Uncharacterized protein (PPWD1) in Gallus gallus

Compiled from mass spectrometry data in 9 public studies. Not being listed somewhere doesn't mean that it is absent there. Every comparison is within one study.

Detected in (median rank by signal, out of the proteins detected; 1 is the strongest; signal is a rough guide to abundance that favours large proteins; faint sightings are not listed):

• bursa of Fabricius (Gallus gallus with Reticuloendotheliosis virus) [no. 1100 of 5600 (1 study)]
• chondrogenic micromass culture [no. 1700 of 5900 (1 study)]
• DT40 cells [no. 1900 of 6100 (1 study)]
• midbrain [no. 2000 of 5800 (1 study)]
• liver [no. 3000 of 5300 (1 study)]
• brain [no. 4400 of 6300 (1 study)]

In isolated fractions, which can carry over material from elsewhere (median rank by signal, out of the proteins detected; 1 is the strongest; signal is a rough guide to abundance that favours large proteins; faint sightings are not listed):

• DT40 cells, chromatin [no. 750 of 4200 (1 study)]

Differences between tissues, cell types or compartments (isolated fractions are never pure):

• Gallus gallus embryo cells; migrasomes (collagen) vs cell body: 1.5x lower (n=3)
• Gallus gallus embryo cells; migrasomes (trypsin) vs cell body: 1.6x lower (n=2)

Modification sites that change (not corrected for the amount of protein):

• S13 phosphorylation (F1NAJ2): chicken embryos (blastoderm); 4 h incubation at 37.8 °C vs diapause: 1.5x higher (n=3)